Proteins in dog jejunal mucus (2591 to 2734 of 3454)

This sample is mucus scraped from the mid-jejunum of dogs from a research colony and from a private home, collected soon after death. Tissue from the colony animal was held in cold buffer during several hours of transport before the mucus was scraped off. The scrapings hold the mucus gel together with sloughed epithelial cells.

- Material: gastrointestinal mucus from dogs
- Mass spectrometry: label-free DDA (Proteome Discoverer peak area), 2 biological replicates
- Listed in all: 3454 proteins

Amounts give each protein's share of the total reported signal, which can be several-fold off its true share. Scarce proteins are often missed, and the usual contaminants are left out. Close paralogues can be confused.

{"symbol": "PPP1R13B", "protein name": "Protein phosphatase 1 regulatory subunit 13B", "amount (ppm)": 7.7, "detected in": "1/2"}
{"symbol": "DDB1", "protein name": "Damage specific DNA binding protein 1", "amount (ppm)": 7.7, "detected in": "2/2"}
{"symbol": "GDPD3", "protein name": "Glycerophosphodiester phosphodiesterase domain containing 3", "amount (ppm)": 7.7, "detected in": "2/2"}
{"symbol": "MRPL22", "protein name": "Mitochondrial ribosomal protein L22", "amount (ppm)": 7.7, "detected in": "2/2"}
{"symbol": "CFAP20", "protein name": "Cilia and flagella associated protein 20", "amount (ppm)": 7.7, "detected in": "1/2"}
{"symbol": "NUP88", "protein name": "Nucleoporin 88", "amount (ppm)": 7.7, "detected in": "1/2"}
{"symbol": "NUDT9", "protein name": "Nudix hydrolase 9", "amount (ppm)": 7.7, "detected in": "2/2"}
{"symbol": "FAM3B", "protein name": "Family with sequence similarity 3 member B", "amount (ppm)": 7.7, "detected in": "2/2"}
{"symbol": "MTPAP", "protein name": "Mitochondrial poly(A) polymerase", "amount (ppm)": 7.7, "detected in": "2/2"}
{"symbol": "RANGAP1", "protein name": "Ran GTPase activating protein 1", "amount (ppm)": 7.6, "detected in": "1/2"}
{"symbol": "UBR4", "protein name": "Ubiquitin protein ligase E3 component n-recognin 4", "amount (ppm)": 7.6, "detected in": "2/2"}
{"symbol": "CBFB", "protein name": "Core-binding factor subunit beta", "amount (ppm)": 7.6, "detected in": "1/2"}
{"symbol": "ABCB8", "protein name": "ATP binding cassette subfamily B member 8", "amount (ppm)": 7.6, "detected in": "2/2"}
{"symbol": "ATPAF1", "protein name": "ATP synthase mitochondrial F1 complex assembly factor 1", "amount (ppm)": 7.6, "detected in": "2/2"}
{"symbol": "TMEM33", "protein name": "Transmembrane protein 33", "amount (ppm)": 7.6, "detected in": "2/2"}
{"symbol": "PRKAA2", "protein name": "Non-specific serine/threonine protein kinase", "amount (ppm)": 7.6, "detected in": "1/2"}
{"symbol": "FRK", "protein name": "Tyrosine-protein kinase", "amount (ppm)": 7.6, "detected in": "2/2"}
{"symbol": "TOR1AIP1", "protein name": "Torsin 1A interacting protein 1", "amount (ppm)": 7.5, "detected in": "1/2"}
{"symbol": "SLC34A2", "protein name": "Solute carrier family 34 member 2", "amount (ppm)": 7.5, "detected in": "1/2"}
{"symbol": "TTC37", "protein name": "Tetratricopeptide repeat domain 37", "amount (ppm)": 7.5, "detected in": "1/2"}
{"symbol": "HCLS1", "protein name": "Hematopoietic cell-specific Lyn substrate 1", "amount (ppm)": 7.5, "detected in": "2/2"}
{"symbol": "POLR2E", "protein name": "RNA polymerase II subunit E", "amount (ppm)": 7.5, "detected in": "2/2"}
{"symbol": "MESD", "protein name": "Mesoderm development LRP chaperone", "amount (ppm)": 7.5, "detected in": "1/2"}
{"symbol": "DOCK1", "protein name": "Dedicator of cytokinesis 1", "amount (ppm)": 7.5, "detected in": "2/2"}
{"symbol": "CHTOP", "protein name": "Chromatin target of PRMT1", "amount (ppm)": 7.5, "detected in": "2/2"}
{"symbol": "CCDC90B", "protein name": "Coiled-coil domain containing 90B", "amount (ppm)": 7.4, "detected in": "2/2"}
{"symbol": "MMS19", "protein name": "MMS19 homolog, cytosolic iron-sulfur assembly component", "amount (ppm)": 7.4, "detected in": "2/2"}
{"symbol": "ARHGAP32", "protein name": "Rho GTPase activating protein 32", "amount (ppm)": 7.4, "detected in": "2/2"}
{"symbol": "SMPDL3B", "protein name": "Acid sphingomyelinase-like phosphodiesterase", "amount (ppm)": 7.4, "detected in": "1/2"}
{"symbol": "SEC24B", "protein name": "SEC24 homolog B, COPII coat complex component", "amount (ppm)": 7.4, "detected in": "2/2"}
{"symbol": "IL18", "protein name": "Interleukin-18", "amount (ppm)": 7.3, "detected in": "1/2"}
{"symbol": "MRPL50", "protein name": "Mitochondrial ribosomal protein L50", "amount (ppm)": 7.3, "detected in": "2/2"}
{"symbol": "WDR11", "protein name": "WD repeat domain 11", "amount (ppm)": 7.3, "detected in": "1/2"}
{"symbol": "TM9SF1", "protein name": "Transmembrane 9 superfamily member", "amount (ppm)": 7.3, "detected in": "2/2"}
{"symbol": "QSOX1", "protein name": "Sulfhydryl oxidase", "amount (ppm)": 7.3, "detected in": "1/2"}
{"symbol": "SLC5A12", "protein name": "Solute carrier family 5 member 12", "amount (ppm)": 7.3, "detected in": "1/2"}
{"symbol": "USP9X", "protein name": "UCH domain-containing protein", "amount (ppm)": 7.3, "detected in": "1/2"}
{"symbol": "VNN1", "protein name": "Pantetheinase", "amount (ppm)": 7.3, "detected in": "1/2"}
{"symbol": "CCDC93", "protein name": "Coiled-coil domain containing 93", "amount (ppm)": 7.3, "detected in": "1/2"}
{"symbol": "MRPS5", "protein name": "Mitochondrial ribosomal protein S5", "amount (ppm)": 7.2, "detected in": "1/2"}
{"symbol": "HNMT", "protein name": "Histamine N-methyltransferase", "amount (ppm)": 7.2, "detected in": "1/2"}
{"symbol": "LOC102151792", "protein name": "L-Fucosyltransferase", "amount (ppm)": 7.2, "detected in": "2/2"}
{"symbol": "ADGRG7", "protein name": "Adhesion G protein-coupled receptor G7", "amount (ppm)": 7.2, "detected in": "2/2"}
{"symbol": "SEC61A1", "protein name": "Protein transport protein Sec61 subunit alpha isoform 1", "amount (ppm)": 7.2, "detected in": "1/2"}
{"symbol": "COMMD9", "protein name": "COMM domain containing 9", "amount (ppm)": 7.2, "detected in": "2/2"}
{"symbol": "FN1", "protein name": "Fibronectin", "amount (ppm)": 7.2, "detected in": "1/2"}
{"symbol": "LXN", "protein name": "Latexin", "amount (ppm)": 7.2, "detected in": "2/2"}
{"symbol": "POLR2B", "protein name": "DNA-directed RNA polymerase subunit beta", "amount (ppm)": 7.1, "detected in": "2/2"}
{"symbol": "STRN", "protein name": "Striatin", "amount (ppm)": 7.1, "detected in": "1/2"}
{"symbol": "PDE12", "protein name": "Phosphodiesterase 12", "amount (ppm)": 7.1, "detected in": "1/2"}
{"symbol": "COQ6", "protein name": "Ubiquinone biosynthesis monooxygenase COQ6, mitochondrial", "amount (ppm)": 7.1, "detected in": "2/2"}
{"symbol": "MRPL49", "protein name": "Mitochondrial ribosomal protein L49", "amount (ppm)": 7.1, "detected in": "2/2"}
{"symbol": "RAMP2", "protein name": "Uncharacterized protein", "amount (ppm)": 7.1, "detected in": "1/2"}
{"symbol": "FAF2", "protein name": "Fas associated factor family member 2", "amount (ppm)": 7.1, "detected in": "2/2"}
{"symbol": "PUM1", "protein name": "Pumilio RNA binding family member 1", "amount (ppm)": 7.1, "detected in": "1/2"}
{"symbol": "VAMP7", "protein name": "Vesicle associated membrane protein 7", "amount (ppm)": 7.1, "detected in": "2/2"}
{"symbol": "MCM7", "protein name": "DNA replication licensing factor MCM7", "amount (ppm)": 7.1, "detected in": "2/2"}
{"symbol": "BCAS2", "protein name": "BCAS2 pre-mRNA processing factor", "amount (ppm)": 7.1, "detected in": "2/2"}
{"symbol": "MAP3K2", "protein name": "Mitogen-activated protein kinase kinase kinase 2", "amount (ppm)": 7.1, "detected in": "1/2"}
{"symbol": "FSCN1", "protein name": "Fascin actin-bundling protein 1", "amount (ppm)": 7, "detected in": "2/2"}
{"symbol": "COQ9", "protein name": "Ubiquinone biosynthesis protein", "amount (ppm)": 7, "detected in": "2/2"}
{"symbol": "GRAMD1C", "protein name": "GRAM domain containing 1C", "amount (ppm)": 7, "detected in": "2/2"}
{"symbol": "ATP5F1D", "protein name": "ATP synthase F1 subunit delta", "amount (ppm)": 7, "detected in": "2/2"}
{"symbol": "ERGIC2", "protein name": "ERGIC and golgi 2", "amount (ppm)": 7, "detected in": "1/2"}
{"symbol": "DCTN6", "protein name": "Dynactin subunit 6", "amount (ppm)": 7, "detected in": "1/2"}
{"symbol": "SCYL2", "protein name": "SCY1 like pseudokinase 2", "amount (ppm)": 7, "detected in": "2/2"}
{"symbol": "PKN2", "protein name": "Protein kinase N2", "amount (ppm)": 6.9, "detected in": "1/2"}
{"symbol": "PPP3CB", "protein name": "Serine/threonine-protein phosphatase", "amount (ppm)": 6.9, "detected in": "2/2"}
{"symbol": "MRPL2", "protein name": "Mitochondrial ribosomal protein L2", "amount (ppm)": 6.9, "detected in": "1/2"}
{"symbol": "MYO7A", "protein name": "Myosin VIIA", "amount (ppm)": 6.9, "detected in": "1/2"}
{"symbol": "C1GALT1", "protein name": "Glycoprotein-N-acetylgalactosamine 3-beta-galactosyltransferase 1", "amount (ppm)": 6.9, "detected in": "1/2"}
{"symbol": "RNF213", "protein name": "Ring finger protein 213", "amount (ppm)": 6.9, "detected in": "2/2"}
{"symbol": "LCP2", "protein name": "Lymphocyte cytosolic protein 2", "amount (ppm)": 6.9, "detected in": "2/2"}
{"symbol": "PALLD", "protein name": "Palladin, cytoskeletal associated protein", "amount (ppm)": 6.9, "detected in": "2/2"}
{"symbol": "SLC22A4", "protein name": "Solute carrier family 22 member 4", "amount (ppm)": 6.9, "detected in": "2/2"}
{"symbol": "VPS45", "protein name": "Vacuolar protein sorting 45 homolog", "amount (ppm)": 6.8, "detected in": "2/2"}
{"symbol": "HOOK1", "protein name": "Hook microtubule tethering protein 1", "amount (ppm)": 6.8, "detected in": "2/2"}
{"symbol": "CERS5", "protein name": "Ceramide synthase 5", "amount (ppm)": 6.8, "detected in": "2/2"}
{"symbol": "APOE", "protein name": "Apolipoprotein E", "amount (ppm)": 6.8, "detected in": "2/2"}
{"symbol": "CNPY3", "protein name": "Canopy FGF signaling regulator 3", "amount (ppm)": 6.8, "detected in": "1/2"}
{"symbol": "WDR18", "protein name": "WD repeat domain 18", "amount (ppm)": 6.8, "detected in": "2/2"}
{"symbol": "MAD2L1", "protein name": "HORMA domain-containing protein", "amount (ppm)": 6.8, "detected in": "2/2"}
{"symbol": "PDAP1", "protein name": "PDGFA associated protein 1", "amount (ppm)": 6.8, "detected in": "1/2"}
{"symbol": "MCM5", "protein name": "DNA helicase", "amount (ppm)": 6.8, "detected in": "2/2"}
{"symbol": "TSC22D1", "protein name": "TSC22 domain family member 1", "amount (ppm)": 6.8, "detected in": "1/2"}
{"symbol": "GNG10", "protein name": "Guanine nucleotide-binding protein subunit gamma", "amount (ppm)": 6.8, "detected in": "2/2"}
{"symbol": "GOLM2", "protein name": "Cancer susceptibility 4", "amount (ppm)": 6.8, "detected in": "1/2"}
{"symbol": "PCID2", "protein name": "PCI domain containing 2", "amount (ppm)": 6.7, "detected in": "2/2"}
{"symbol": "NECTIN2", "protein name": "Nectin cell adhesion molecule 2", "amount (ppm)": 6.7, "detected in": "2/2"}
{"symbol": "DDX23", "protein name": "DEAD-box helicase 23", "amount (ppm)": 6.7, "detected in": "2/2"}
{"symbol": "AIP", "protein name": "Peptidylprolyl isomerase", "amount (ppm)": 6.7, "detected in": "1/2"}
{"symbol": "MAP2K6", "protein name": "Mitogen-activated protein kinase kinase 6", "amount (ppm)": 6.7, "detected in": "2/2"}
{"symbol": "SLC44A1", "protein name": "Solute carrier family 44 member 1", "amount (ppm)": 6.7, "detected in": "2/2"}
{"symbol": "DNAJA4", "protein name": "DnaJ heat shock protein family (Hsp40) member A4", "amount (ppm)": 6.7, "detected in": "1/2"}
{"symbol": "CSNK1E", "protein name": "Casein kinase 1 epsilon", "amount (ppm)": 6.7, "detected in": "2/2"}
{"symbol": "SDHD", "protein name": "Succinate dehydrogenase [ubiquinone] cytochrome b small subunit", "amount (ppm)": 6.6, "detected in": "2/2"}
{"symbol": "GEN1", "protein name": "GEN1 Holliday junction 5' flap endonuclease", "amount (ppm)": 6.6, "detected in": "2/2"}
{"symbol": "STAM", "protein name": "Signal transducing adaptor molecule", "amount (ppm)": 6.6, "detected in": "2/2"}
{"symbol": "CALD1", "protein name": "Caldesmon 1", "amount (ppm)": 6.6, "detected in": "2/2"}
{"symbol": "CEP192", "protein name": "Centrosomal protein 192", "amount (ppm)": 6.6, "detected in": "2/2"}
{"symbol": "U2SURP", "protein name": "U2 snRNP associated SURP domain containing", "amount (ppm)": 6.6, "detected in": "2/2"}
{"symbol": "PAPOLA", "protein name": "Poly(A) polymerase", "amount (ppm)": 6.6, "detected in": "2/2"}
{"symbol": "SERPINA5", "protein name": "Serpin family A member 5", "amount (ppm)": 6.6, "detected in": "1/2"}
{"symbol": "VPS11", "protein name": "Vacuolar protein sorting-associated protein 11 homolog", "amount (ppm)": 6.6, "detected in": "2/2"}
{"symbol": "MRPL43", "protein name": "Mitochondrial ribosomal protein L43", "amount (ppm)": 6.6, "detected in": "2/2"}
{"symbol": "SETD2", "protein name": "SET domain containing 2, histone lysine methyltransferase", "amount (ppm)": 6.6, "detected in": "1/2"}
{"symbol": "EMC10", "protein name": "ER membrane protein complex subunit 10", "amount (ppm)": 6.5, "detected in": "1/2"}
{"symbol": "UBE2R2", "protein name": "Ubiquitin conjugating enzyme E2 R2", "amount (ppm)": 6.5, "detected in": "2/2"}
{"symbol": "ENOPH1", "protein name": "Enolase-phosphatase E1", "amount (ppm)": 6.5, "detected in": "1/2"}
{"symbol": "ENPP1", "protein name": "Ectonucleotide pyrophosphatase/phosphodiesterase 1", "amount (ppm)": 6.5, "detected in": "1/2"}
{"symbol": "GRHPR", "protein name": "Glyoxylate and hydroxypyruvate reductase", "amount (ppm)": 6.5, "detected in": "2/2"}
{"symbol": "OAS2", "protein name": "2'-5'-oligoadenylate synthetase 2", "amount (ppm)": 6.5, "detected in": "1/2"}
{"symbol": "TMED9", "protein name": "Transmembrane p24 trafficking protein 9", "amount (ppm)": 6.5, "detected in": "2/2"}
{"symbol": "MRPL4", "protein name": "Mitochondrial ribosomal protein L4", "amount (ppm)": 6.5, "detected in": "2/2"}
{"symbol": "TRRAP", "protein name": "Transformation/transcription domain associated protein", "amount (ppm)": 6.5, "detected in": "2/2"}
{"symbol": "NUDT12", "protein name": "Nudix hydrolase 12", "amount (ppm)": 6.5, "detected in": "2/2"}
{"symbol": "GTF2B", "protein name": "General transcription factor IIB", "amount (ppm)": 6.5, "detected in": "2/2"}
{"symbol": "SMCHD1", "protein name": "Structural maintenance of chromosomes flexible hinge domain containing 1", "amount (ppm)": 6.5, "detected in": "2/2"}
{"symbol": "ITIH2", "protein name": "Inter-alpha-trypsin inhibitor heavy chain 2", "amount (ppm)": 6.5, "detected in": "2/2"}
{"symbol": "FNTB", "protein name": "Protein farnesyltransferase subunit beta", "amount (ppm)": 6.4, "detected in": "1/2"}
{"symbol": "PBXIP1", "protein name": "PBX homeobox interacting protein 1", "amount (ppm)": 6.4, "detected in": "1/2"}
{"symbol": "PEX14", "protein name": "Peroxin-14", "amount (ppm)": 6.4, "detected in": "2/2"}
{"symbol": "ALCAM", "protein name": "CD166 antigen", "amount (ppm)": 6.4, "detected in": "2/2"}
{"symbol": "PI4KA", "protein name": "Phosphatidylinositol 4-kinase alpha", "amount (ppm)": 6.4, "detected in": "2/2"}
{"symbol": "BCAP31", "protein name": "B cell receptor associated protein 31", "amount (ppm)": 6.4, "detected in": "2/2"}
{"symbol": "PARP4", "protein name": "", "amount (ppm)": 6.4, "detected in": "1/2"}
{"symbol": "SERPING1", "protein name": "Serpin family G member 1", "amount (ppm)": 6.4, "detected in": "1/2"}
{"symbol": "CELF1", "protein name": "CUGBP Elav-like family member 1", "amount (ppm)": 6.4, "detected in": "2/2"}
{"symbol": "AP3M1", "protein name": "AP-3 complex subunit mu-1", "amount (ppm)": 6.3, "detected in": "2/2"}
{"symbol": "GSPT1", "protein name": "G1 to S phase transition 1", "amount (ppm)": 6.3, "detected in": "2/2"}
{"symbol": "HCFC1", "protein name": "Host cell factor C1", "amount (ppm)": 6.3, "detected in": "2/2"}
{"symbol": "FAF1", "protein name": "Fas associated factor 1", "amount (ppm)": 6.3, "detected in": "2/2"}
{"symbol": "IER3IP1", "protein name": "Uncharacterized protein", "amount (ppm)": 6.3, "detected in": "1/2"}
{"symbol": "PKN1", "protein name": "Protein kinase N1", "amount (ppm)": 6.3, "detected in": "2/2"}
{"symbol": "STRIP1", "protein name": "Striatin interacting protein 1", "amount (ppm)": 6.3, "detected in": "2/2"}
{"symbol": "THEM4", "protein name": "Thioesterase superfamily member 4", "amount (ppm)": 6.3, "detected in": "2/2"}
{"symbol": "OXSM", "protein name": "3-oxoacyl-[acyl-carrier-protein] synthase, mitochondrial", "amount (ppm)": 6.2, "detected in": "2/2"}
{"symbol": "UBA3", "protein name": "Ubiquitin like modifier activating enzyme 3", "amount (ppm)": 6.2, "detected in": "1/2"}
{"symbol": "OARD1", "protein name": "O-acyl-ADP-ribose deacylase 1", "amount (ppm)": 6.2, "detected in": "1/2"}
{"symbol": "PIGT", "protein name": "Phosphatidylinositol glycan anchor biosynthesis class T", "amount (ppm)": 6.2, "detected in": "2/2"}
{"symbol": "MAVS", "protein name": "Mitochondrial antiviral signaling protein", "amount (ppm)": 6.2, "detected in": "2/2"}
{"symbol": "ASH2L", "protein name": "ASH2 like, histone lysine methyltransferase complex subunit", "amount (ppm)": 6.2, "detected in": "2/2"}
{"symbol": "MIA2", "protein name": "SH3 domain-containing protein", "amount (ppm)": 6.2, "detected in": "2/2"}
{"symbol": "GSTZ1", "protein name": "Glutathione S-transferase zeta 1", "amount (ppm)": 6.2, "detected in": "1/2"}